Allopregnanolone

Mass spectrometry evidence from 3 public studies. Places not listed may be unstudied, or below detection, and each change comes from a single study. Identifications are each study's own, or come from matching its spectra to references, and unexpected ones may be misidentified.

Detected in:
eggs (Aedes albopictus): 1 study
urine (Homo sapiens): 1 study
blood plasma (Homo sapiens): 1 study